== Culture supernatant proteins of Paenarthrobacter ilicis strain 6C grown on glucose, early growth stage ==

Paenarthrobacter ilicis strain 6C, a xanthan-degrading soil bacterium, was grown in M9 minimal medium with glucose as the sole carbon source. At the earliest of four sampling points, defined by optical density, the culture was centrifuged. The supernatant was passed through a 0.2 µm filter to collect proteins outside the cells.

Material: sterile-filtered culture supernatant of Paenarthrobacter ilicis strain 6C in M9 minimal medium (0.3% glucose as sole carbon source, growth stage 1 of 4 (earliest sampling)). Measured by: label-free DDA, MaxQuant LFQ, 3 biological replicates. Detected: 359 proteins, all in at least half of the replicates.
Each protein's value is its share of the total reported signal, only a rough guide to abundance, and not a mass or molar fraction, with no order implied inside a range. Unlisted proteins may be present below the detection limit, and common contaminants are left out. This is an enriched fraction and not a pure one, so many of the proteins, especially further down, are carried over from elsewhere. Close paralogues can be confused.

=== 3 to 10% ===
- chromosome_prot_GMCHHGAN_000193_183[locu universal stress protein
- chromosome_prot_GMCHHGAN_000548_535[locu S8 family serine peptidase
- chromosome_prot_GMCHHGAN_001023_998[locu serine protease
- rplL 50S ribosomal protein L7/L12
- tuf elongation factor Tu

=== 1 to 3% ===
- atpD F0F1 ATP synthase subunit beta
- chromosome_prot_GMCHHGAN_000559_546[locu aspartate kinase
- chromosome_prot_GMCHHGAN_000809_785[locu flagellin
- chromosome_prot_GMCHHGAN_002316_2259[loc cold-shock protein
- chromosome_prot_GMCHHGAN_002512_2451[loc DUF3107 domain-containing protein
- chromosome_prot_GMCHHGAN_002827_2760[loc ABC transporter substrate-binding protein
- cysK cysteine synthase A
- eno phosphopyruvate hydratase
- gap type I glyceraldehyde-3-phosphate dehydrogenase
- groL chaperonin GroEL
- rplT 50S ribosomal protein L20
- rplV 50S ribosomal protein L22
- rpsA 30S ribosomal protein S1

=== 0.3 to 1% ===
- atpA F0F1 ATP synthase subunit alpha
- chromosome_prot_GMCHHGAN_000275_265[locu DNA starvation/stationary phase protection protein
- chromosome_prot_GMCHHGAN_000277_267[locu HPr family phosphocarrier protein
- chromosome_prot_GMCHHGAN_000318_308[locu hypothetical protein
- chromosome_prot_GMCHHGAN_000768_745[locu ABC transporter ATP-binding protein
- chromosome_prot_GMCHHGAN_001001_976[locu cold-shock protein
- chromosome_prot_GMCHHGAN_001031_1006[loc substrate-binding domain-containing protein
- chromosome_prot_GMCHHGAN_001355_1325[loc polyribonucleotide nucleotidyltransferase
- chromosome_prot_GMCHHGAN_001573_1538[loc OsmC family protein
- chromosome_prot_GMCHHGAN_001942_1898[loc FKBP-type peptidyl-prolyl cis-trans isomerase
- chromosome_prot_GMCHHGAN_002172_2120[loc acyl carrier protein
- chromosome_prot_GMCHHGAN_002320_2263[loc F0F1 ATP synthase subunit epsilon
- chromosome_prot_GMCHHGAN_002322_2265[loc F0F1 ATP synthase subunit gamma
- chromosome_prot_GMCHHGAN_002452_2393[loc electron transfer flavoprotein subunit alpha/FixB family protein
- chromosome_prot_GMCHHGAN_002456_2397[loc PspA/IM30 family protein
- chromosome_prot_GMCHHGAN_003090_3022[loc hypothetical protein
- chromosome_prot_GMCHHGAN_003362_3293[loc HU family DNA-binding protein
- chromosome_prot_GMCHHGAN_003713_3637[loc M18 family aminopeptidase
- dnaK molecular chaperone DnaK
- ggt gamma-glutamyltransferase
- glnA type I glutamate--ammonia ligase
- glyA serine hydroxymethyltransferase
- groES co-chaperone GroES
- ilvC ketol-acid reductoisomerase
- lpdA dihydrolipoyl dehydrogenase
- nadE ammonia-dependent NAD(+) synthetase
- pPANIL_6C_prot_GMCHHGAN_003842_3766[locu extracellular solute-binding protein
- pPANIL_6C_prot_GMCHHGAN_003843_3767[locu FAD-dependent oxidoreductase
- pPANIL_6C_prot_GMCHHGAN_003850_3774[locu extracellular solute-binding protein
- pyk pyruvate kinase
- rplA 50S ribosomal protein L1
- rplB 50S ribosomal protein L2
- rplC 50S ribosomal protein L3
- rplD 50S ribosomal protein L4
- rplI 50S ribosomal protein L9
- rplQ 50S ribosomal protein L17
- rplR 50S ribosomal protein L18
- rplU 50S ribosomal protein L21
- rplW 50S ribosomal protein L23
- rpmA 50S ribosomal protein L27
- rpmF 50S ribosomal protein L32
- sucC ADP-forming succinate--CoA ligase subunit beta
- tal transaldolase
- tig trigger factor
- trxB thioredoxin-disulfide reductase
- tsf translation elongation factor Ts

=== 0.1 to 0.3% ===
- ahcY adenosylhomocysteinase
- chromosome_prot_GMCHHGAN_000016_14[locus peptidylprolyl isomerase
- chromosome_prot_GMCHHGAN_000136_127[locu Lsr2 family protein
- chromosome_prot_GMCHHGAN_000405_392[locu ABC transporter substrate-binding protein
- chromosome_prot_GMCHHGAN_000517_504[locu alpha/beta fold hydrolase
- chromosome_prot_GMCHHGAN_000547_534[locu exo-alpha-sialidase
- chromosome_prot_GMCHHGAN_000651_636[locu SRPBCC domain-containing protein
- chromosome_prot_GMCHHGAN_000706_688[locu ExeM/NucH family extracellular endonuclease
- chromosome_prot_GMCHHGAN_000708_690[locu VOC family protein
- chromosome_prot_GMCHHGAN_001070_1045[loc BMP family protein
- chromosome_prot_GMCHHGAN_001088_1062[loc ABC transporter substrate-binding protein
- chromosome_prot_GMCHHGAN_001154_1127[loc 50S ribosomal protein L25/general stress protein Ctc
- chromosome_prot_GMCHHGAN_001163_1136[loc DUF2505 domain-containing protein
- chromosome_prot_GMCHHGAN_001193_1166[loc purine-nucleoside phosphorylase
- chromosome_prot_GMCHHGAN_001203_1176[loc YbjQ family protein
- chromosome_prot_GMCHHGAN_001259_1232[loc bifunctional o-acetylhomoserine/o-acetylserine sulfhydrylase
- chromosome_prot_GMCHHGAN_001396_1366[loc DUF1844 domain-containing protein
- chromosome_prot_GMCHHGAN_001478_1444[loc Rv2175c family DNA-binding protein
- chromosome_prot_GMCHHGAN_001501_1467[loc DivIVA domain-containing protein
- chromosome_prot_GMCHHGAN_001518_1484[loc hypothetical protein
- chromosome_prot_GMCHHGAN_001626_1591[loc sulfurtransferase
- chromosome_prot_GMCHHGAN_001795_1752[loc pyridoxamine 5-phosphate oxidase family protein
- chromosome_prot_GMCHHGAN_001850_1807[loc superoxide dismutase
- chromosome_prot_GMCHHGAN_001893_1850[loc type B 50S ribosomal protein L31
- chromosome_prot_GMCHHGAN_001909_1865[loc M20/M25/M40 family metallo-hydrolase
- chromosome_prot_GMCHHGAN_001963_1919[loc VOC family protein
- chromosome_prot_GMCHHGAN_002047_2003[loc DUF349 domain-containing protein
- chromosome_prot_GMCHHGAN_002173_2121[loc beta-ketoacyl synthase
- chromosome_prot_GMCHHGAN_002233_2179[loc 3-isopropylmalate dehydrogenase
- chromosome_prot_GMCHHGAN_002324_2267[loc F0F1 ATP synthase subunit delta
- chromosome_prot_GMCHHGAN_002394_2335[loc GH25 family lysozyme
- chromosome_prot_GMCHHGAN_002407_2348[loc DegT/DnrJ/EryC1/StrS family aminotransferase
- chromosome_prot_GMCHHGAN_002453_2394[loc electron transfer flavoprotein subunit beta/FixA family protein
- chromosome_prot_GMCHHGAN_002455_2396[loc TPM domain-containing protein
- chromosome_prot_GMCHHGAN_002532_2471[loc DUF3117 domain-containing protein
- chromosome_prot_GMCHHGAN_002537_2476[loc glutamate ABC transporter substrate-binding protein
- chromosome_prot_GMCHHGAN_002555_2494[loc ABC transporter substrate-binding protein
- chromosome_prot_GMCHHGAN_002636_2574[loc inositol-3-phosphate synthase
- chromosome_prot_GMCHHGAN_002651_2589[loc DNA-directed RNA polymerase subunit alpha
- chromosome_prot_GMCHHGAN_002703_2640[loc pyridoxal phosphate-dependent aminotransferase
- chromosome_prot_GMCHHGAN_002733_2670[loc MaoC family dehydratase
- chromosome_prot_GMCHHGAN_002787_2721[loc antibiotic biosynthesis monooxygenase
- chromosome_prot_GMCHHGAN_002811_2744[loc aldehyde dehydrogenase family protein
- chromosome_prot_GMCHHGAN_002841_2774[loc ABC transporter substrate-binding protein
- chromosome_prot_GMCHHGAN_002863_2796[loc MBL fold metallo-hydrolase
- chromosome_prot_GMCHHGAN_003635_3560[loc WXG100 family type VII secretion target
- dhaK dihydroxyacetone kinase subunit DhaK
- fbaA class II fructose-bisphosphate aldolase
- ftsZ cell division protein FtsZ
- galE UDP-glucose 4-epimerase GalE
- gatA Asp-tRNA(Asn)/Glu-tRNA(Gln) amidotransferase subunit GatA
- gatB Asp-tRNA(Asn)/Glu-tRNA(Gln) amidotransferase subunit GatB
- glpK glycerol kinase GlpK
- glpX class II fructose-bisphosphatase
- gndA NADP-dependent phosphogluconate dehydrogenase
- ilvN acetolactate synthase small subunit
- metK methionine adenosyltransferase
- ndk nucleoside-diphosphate kinase
- nusG transcription termination/antitermination protein NusG
- pdxS pyridoxal 5-phosphate synthase lyase subunit PdxS
- pgk phosphoglycerate kinase
- pgm phosphoglucomutase (alpha-D-glucose-1,6-bisphosphate-dependent)
- pPANIL_6C_prot_GMCHHGAN_003847_3771[locu glycoside hydrolase family 3 protein
- purS phosphoribosylformylglycinamidine synthase subunit PurS
- pyrE orotate phosphoribosyltransferase
- rplE 50S ribosomal protein L5
- rplF 50S ribosomal protein L6
- rplK 50S ribosomal protein L11
- rplM 50S ribosomal protein L13
- rplN 50S ribosomal protein L14
- rplO 50S ribosomal protein L15
- rplS 50S ribosomal protein L19
- rpmC 50S ribosomal protein L29
- rpmD 50S ribosomal protein L30
- rpoB DNA-directed RNA polymerase subunit beta
- rpoZ DNA-directed RNA polymerase subunit omega
- rpsD 30S ribosomal protein S4
- rpsF 30S ribosomal protein S6
- rpsI 30S ribosomal protein S9
- rpsM 30S ribosomal protein S13
- rpsN 30S ribosomal protein S14
- rpsP 30S ribosomal protein S16
- rpsQ 30S ribosomal protein S17
- rsfS ribosome silencing factor
- sdhA succinate dehydrogenase flavoprotein subunit
- serA phosphoglycerate dehydrogenase
- serC phosphoserine transaminase
- serS serine--tRNA ligase
- sucD succinate--CoA ligase subunit alpha
- thrC threonine synthase
- tkt transketolase
- trxA thioredoxin

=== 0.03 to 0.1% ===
- aroC chorismate synthase
- asd aspartate-semialdehyde dehydrogenase
- carA glutamine-hydrolyzing carbamoyl-phosphate synthase small subunit
- carB carbamoyl-phosphate synthase large subunit
- chromosome_prot_GMCHHGAN_000075_72[locus type 1 glutamine amidotransferase domain-containing protein
- chromosome_prot_GMCHHGAN_000103_100[locu hypothetical protein
- chromosome_prot_GMCHHGAN_000105_102[locu inorganic diphosphatase
- chromosome_prot_GMCHHGAN_000213_203[locu VOC family protein
- chromosome_prot_GMCHHGAN_000599_584[locu sugar phosphate isomerase/epimerase family protein
- chromosome_prot_GMCHHGAN_000615_600[locu hydroxymethylpyrimidine/phosphomethylpyrimidine kinase
- chromosome_prot_GMCHHGAN_000672_656[locu glyoxalase superfamily protein
- chromosome_prot_GMCHHGAN_000716_697[locu aldo/keto reductase
- chromosome_prot_GMCHHGAN_000729_709[locu phosphoglyceromutase
- chromosome_prot_GMCHHGAN_000733_713[locu hypothetical protein
- chromosome_prot_GMCHHGAN_001025_1000[loc NADP-dependent isocitrate dehydrogenase
- chromosome_prot_GMCHHGAN_001078_1053[loc adenosine deaminase
- chromosome_prot_GMCHHGAN_001085_1060[loc FAD-dependent oxidoreductase
- chromosome_prot_GMCHHGAN_001113_1087[loc class II fumarate hydratase
- chromosome_prot_GMCHHGAN_001138_1112[loc NAD-dependent succinate-semialdehyde dehydrogenase
- chromosome_prot_GMCHHGAN_001153_1126[loc ribose-phosphate diphosphokinase
- chromosome_prot_GMCHHGAN_001194_1167[loc NAD(P)H-quinone dehydrogenase
- chromosome_prot_GMCHHGAN_001213_1186[loc Ig-like domain-containing protein
- chromosome_prot_GMCHHGAN_001258_1231[loc VOC family protein
- chromosome_prot_GMCHHGAN_001331_1301[loc YciI family protein
- chromosome_prot_GMCHHGAN_001439_1406[loc CTP synthase
- chromosome_prot_GMCHHGAN_001477_1443[loc LysM peptidoglycan-binding domain-containing protein
- chromosome_prot_GMCHHGAN_001608_1573[loc aconitate hydratase
- chromosome_prot_GMCHHGAN_001629_1594[loc antitoxin
- chromosome_prot_GMCHHGAN_001664_1622[loc response regulator
- chromosome_prot_GMCHHGAN_001718_1675[loc methionine synthase
- chromosome_prot_GMCHHGAN_001859_1816[loc glucose-6-phosphate isomerase
- chromosome_prot_GMCHHGAN_001886_1843[loc SDR family oxidoreductase
- chromosome_prot_GMCHHGAN_001966_1922[loc Lrp/AsnC ligand binding domain-containing protein
- chromosome_prot_GMCHHGAN_001976_1932[loc HesB/IscA family protein
- chromosome_prot_GMCHHGAN_001986_1942[loc M13 family metallopeptidase
- chromosome_prot_GMCHHGAN_002024_1980[loc dihydroorotase
- chromosome_prot_GMCHHGAN_002117_2071[loc DsbA family protein
- chromosome_prot_GMCHHGAN_002119_2073[loc ATP-dependent Clp protease proteolytic subunit
- chromosome_prot_GMCHHGAN_002120_2074[loc ATP-dependent Clp protease proteolytic subunit
- chromosome_prot_GMCHHGAN_002232_2178[loc branched-chain amino acid aminotransferase
- chromosome_prot_GMCHHGAN_002251_2195[loc MarR family winged helix-turn-helix transcriptional regulator
- chromosome_prot_GMCHHGAN_002315_2258[loc N-acetylglucosamine-6-phosphate deacetylase
- chromosome_prot_GMCHHGAN_002339_2282[loc homoserine dehydrogenase
- chromosome_prot_GMCHHGAN_002369_2311[loc GDSL-type esterase/lipase family protein
- chromosome_prot_GMCHHGAN_002406_2347[loc Gfo/Idh/MocA family oxidoreductase
- chromosome_prot_GMCHHGAN_002408_2349[loc acyltransferase
- chromosome_prot_GMCHHGAN_002546_2485[loc citrate synthase
- chromosome_prot_GMCHHGAN_002589_2528[loc ferritin
- chromosome_prot_GMCHHGAN_002610_2548[loc GuaB3 family IMP dehydrogenase-related protein
- chromosome_prot_GMCHHGAN_002622_2560[loc shikimate 5-dehydrogenase
- chromosome_prot_GMCHHGAN_002690_2628[loc DNA-directed RNA polymerase subunit beta
- chromosome_prot_GMCHHGAN_002709_2646[loc 6-phosphofructokinase
- chromosome_prot_GMCHHGAN_002749_2686[loc SDR family oxidoreductase
- chromosome_prot_GMCHHGAN_002767_2701[loc DEAD/DEAH box helicase
- chromosome_prot_GMCHHGAN_002806_2739[loc catalase
- chromosome_prot_GMCHHGAN_003017_2950[loc Crp/Fnr family transcriptional regulator
- chromosome_prot_GMCHHGAN_003191_3123[loc carboxypeptidase regulatory-like domain-containing protein
- chromosome_prot_GMCHHGAN_003282_3214[loc O-succinylhomoserine sulfhydrylase
- chromosome_prot_GMCHHGAN_003463_3388[loc mannitol-1-phosphate 5-dehydrogenase
- chromosome_prot_GMCHHGAN_003477_3402[loc ABC transporter substrate-binding protein
- chromosome_prot_GMCHHGAN_003614_3539[loc isocitrate lyase/phosphoenolpyruvate mutase family protein
- chromosome_prot_GMCHHGAN_003627_3552[loc exo-beta-N-acetylmuramidase NamZ domain-containing protein
- chromosome_prot_GMCHHGAN_003706_3631[loc single-stranded DNA-binding protein
- chromosome_prot_GMCHHGAN_003745_3669[loc ABC transporter substrate-binding protein
- chromosome_prot_GMCHHGAN_003753_3677[loc protein jag
- coxB cytochrome c oxidase subunit II
- dapD 2,3,4,5-tetrahydropyridine-2,6-dicarboxylate N-succinyltransferase
- dnaN DNA polymerase III subunit beta
- efp elongation factor P
- frr ribosome recycling factor
- fusA elongation factor G
- galU UTP--glucose-1-phosphate uridylyltransferase GalU
- gcvH glycine cleavage system protein GcvH
- glgA glycogen synthase
- glgC glucose-1-phosphate adenylyltransferase
- glmS glutamine--fructose-6-phosphate transaminase (isomerizing)
- hpt hypoxanthine phosphoribosyltransferase
- infB translation initiation factor IF-2
- murA UDP-N-acetylglucosamine 1-carboxyvinyltransferase
- nadC carboxylating nicotinate-nucleotide diphosphorylase
- nagB glucosamine-6-phosphate deaminase
- pepN aminopeptidase N
- pPANIL_6C_prot_GMCHHGAN_003846_3770[locu alpha-mannosidase
- pPANIL_6C_prot_GMCHHGAN_003852_3776[locu glycoside hydrolase family 9 protein
- prfA peptide chain release factor 1
- ptsP phosphoenolpyruvate--protein phosphotransferase
- purE 5-(carboxyamino)imidazole ribonucleotide mutase
- purH bifunctional phosphoribosylaminoimidazolecarboxamide formyltransferase/IMP cyclohydrolase
- purQ phosphoribosylformylglycinamidine synthase subunit PurQ
- pyrF orotidine-5-phosphate decarboxylase
- rpe ribulose-phosphate 3-epimerase
- rph ribonuclease PH
- rplJ 50S ribosomal protein L10
- rplP 50S ribosomal protein L16
- rplX 50S ribosomal protein L24
- rpmB 50S ribosomal protein L28
- rpsB 30S ribosomal protein S2
- rpsC 30S ribosomal protein S3
- rpsJ 30S ribosomal protein S10
- rpsK 30S ribosomal protein S11
- rpsL 30S ribosomal protein S12
- rpsR 30S ribosomal protein S18
- rpsS 30S ribosomal protein S19
- speB agmatinase
- sucB 2-oxoglutarate dehydrogenase, E2 component, dihydrolipoamide succinyltransferase
- tpiA triose-phosphate isomerase

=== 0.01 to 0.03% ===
- aceE pyruvate dehydrogenase (acetyl-transferring), homodimeric type
- acs acetate--CoA ligase
- argH argininosuccinate lyase
- aroB 3-dehydroquinate synthase
- bcp thioredoxin-dependent thiol peroxidase
- chromosome_prot_GMCHHGAN_000015_13[locus hypothetical protein
- chromosome_prot_GMCHHGAN_000373_363[locu type 1 glutamine amidotransferase domain-containing protein
- chromosome_prot_GMCHHGAN_000489_476[locu adenylosuccinate synthase
- chromosome_prot_GMCHHGAN_000621_606[locu SRPBCC domain-containing protein
- chromosome_prot_GMCHHGAN_000629_614[locu iron ABC transporter substrate-binding protein
- chromosome_prot_GMCHHGAN_001061_1036[loc succinate dehydrogenase iron-sulfur subunit
- chromosome_prot_GMCHHGAN_001121_1095[loc 5-(carboxyamino)imidazole ribonucleotide synthase
- chromosome_prot_GMCHHGAN_001463_1429[loc FHA domain-containing protein
- chromosome_prot_GMCHHGAN_001468_1434[loc pyruvate carboxylase
- chromosome_prot_GMCHHGAN_001475_1441[loc class II 3-deoxy-7-phosphoheptulonate synthase
- chromosome_prot_GMCHHGAN_001512_1478[loc SPOR domain-containing protein
- chromosome_prot_GMCHHGAN_001581_1546[loc RNA polymerase sigma factor
- chromosome_prot_GMCHHGAN_001951_1907[loc SPFH domain-containing protein
- chromosome_prot_GMCHHGAN_002071_2027[loc S-(hydroxymethyl)mycothiol dehydrogenase
- chromosome_prot_GMCHHGAN_002244_2190[loc acetolactate synthase large subunit
- chromosome_prot_GMCHHGAN_002310_2253[loc hypothetical protein
- chromosome_prot_GMCHHGAN_002368_2310[loc
- chromosome_prot_GMCHHGAN_002372_2314[loc DoxX family membrane protein
- chromosome_prot_GMCHHGAN_002460_2399[loc UPF0182 family protein
- chromosome_prot_GMCHHGAN_002523_2462[loc aminopeptidase P family protein
- chromosome_prot_GMCHHGAN_002571_2510[loc ABC transporter substrate-binding protein
- chromosome_prot_GMCHHGAN_002661_2599[loc adenylate kinase
- chromosome_prot_GMCHHGAN_002737_2674[loc CoA ester lyase
- chromosome_prot_GMCHHGAN_002743_2680[loc glycoside hydrolase family 13 protein
- chromosome_prot_GMCHHGAN_002782_2716[loc cystathionine gamma-synthase
- chromosome_prot_GMCHHGAN_002820_2753[loc FAD-dependent oxidoreductase
- chromosome_prot_GMCHHGAN_002829_2762[loc GTP-binding protein
- chromosome_prot_GMCHHGAN_002832_2765[loc nitrite/sulfite reductase
- chromosome_prot_GMCHHGAN_002943_2876[loc YceI family protein
- chromosome_prot_GMCHHGAN_003020_2953[loc DUF4177 domain-containing protein
- chromosome_prot_GMCHHGAN_003132_3064[loc LacI family DNA-binding transcriptional regulator
- chromosome_prot_GMCHHGAN_003224_3156[loc nucleotide exchange factor GrpE
- chromosome_prot_GMCHHGAN_003316_3247[loc Gfo/Idh/MocA family oxidoreductase
- chromosome_prot_GMCHHGAN_003488_3413[loc universal stress protein
- dapA 4-hydroxy-tetrahydrodipicolinate synthase
- deoC deoxyribose-phosphate aldolase
- ettA energy-dependent translational throttle protein EttA
- gatC Asp-tRNA(Asn)/Glu-tRNA(Gln) amidotransferase subunit GatC
- glf UDP-galactopyranose mutase
- gltB glutamate synthase large subunit
- greA transcription elongation factor GreA
- guaA glutamine-hydrolyzing GMP synthase
- guaB IMP dehydrogenase
- hemQ hydrogen peroxide-dependent heme synthase
- ngcE N-acetylglucosamine/diacetylchitobiose ABC transporter substrate-binding protein
- prcB proteasome subunit beta
- raiA ribosome-associated translation inhibitor RaiA
- rbfA 30S ribosome-binding factor RbfA
- rpsE 30S ribosomal protein S5
- rpsG 30S ribosomal protein S7
- rpsO 30S ribosomal protein S15
- sufC Fe-S cluster assembly ATPase SufC
- thrS threonine--tRNA ligase
- trpC indole-3-glycerol phosphate synthase TrpC
- wecB non-hydrolyzing UDP-N-acetylglucosamine 2-epimerase
- wecC UDP-N-acetyl-D-mannosamine dehydrogenase
- ychF redox-regulated ATPase YchF

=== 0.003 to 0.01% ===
- argC N-acetyl-gamma-glutamyl-phosphate reductase
- chromosome_prot_GMCHHGAN_000137_128[locu ATP-dependent Clp protease ATP-binding subunit
- chromosome_prot_GMCHHGAN_000748_728[locu 1,4-alpha-glucan branching enzyme
- chromosome_prot_GMCHHGAN_001338_1308[loc proline--tRNA ligase
- chromosome_prot_GMCHHGAN_001414_1384[loc quinone oxidoreductase
- chromosome_prot_GMCHHGAN_001422_1392[loc argininosuccinate synthase
- chromosome_prot_GMCHHGAN_001446_1413[loc MmgE/PrpD family protein
- chromosome_prot_GMCHHGAN_001970_1926[loc Rieske 2Fe-2S domain-containing protein
- chromosome_prot_GMCHHGAN_002107_2061[loc Rne/Rng family ribonuclease
- chromosome_prot_GMCHHGAN_002111_2065[loc folylpolyglutamate synthase/dihydrofolate synthase family protein
- chromosome_prot_GMCHHGAN_002170_2118[loc ACP S-malonyltransferase
- chromosome_prot_GMCHHGAN_002352_2294[loc M4 family metallopeptidase
- chromosome_prot_GMCHHGAN_002480_2419[loc ferrochelatase
- chromosome_prot_GMCHHGAN_003464_3389[loc PTS mannitol transporter subunit IICBA
- chromosome_prot_GMCHHGAN_003522_3447[loc hypothetical protein
- chromosome_prot_GMCHHGAN_003581_3506[loc NADPH-dependent F420 reductase
- clpB ATP-dependent chaperone ClpB
- gcvP aminomethyl-transferring glycine dehydrogenase
- gdhA NADP-specific glutamate dehydrogenase
- glgP alpha-glucan family phosphorylase
- ilvD dihydroxy-acid dehydratase
- ispG flavodoxin-dependent (E)-4-hydroxy-3-methylbut-2-enyl-diphosphate synthase
- pgl 6-phosphogluconolactonase
- pPANIL_6C_prot_GMCHHGAN_003845_3769[locu alpha-mannosidase
- pPANIL_6C_prot_GMCHHGAN_003853_3777[locu substrate-binding domain-containing protein
- purF amidophosphoribosyltransferase
- rho transcription termination factor Rho
- secA preprotein translocase subunit SecA
- typA translational GTPase TypA

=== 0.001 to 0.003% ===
- aspS aspartate--tRNA ligase
- chromosome_prot_GMCHHGAN_001047_1022[loc bifunctional methylenetetrahydrofolate dehydrogenase/methenyltetrahydrofolate cyclohydrolase
- chromosome_prot_GMCHHGAN_001267_1240[loc glycine--tRNA ligase
- chromosome_prot_GMCHHGAN_002404_2345[loc glycosyltransferase
- metG methionine--tRNA ligase
- purD phosphoribosylamine--glycine ligase

A serine protease and an S8 family serine peptidase are among the most abundant proteins, as expected for secreted enzymes, and flagellin is also prominent. Many cytoplasmic proteins also rank high, including ribosomal proteins, elongation factor Tu, GroEL and enolase, so part of this list reflects proteins released from lysed cells and not active secretion.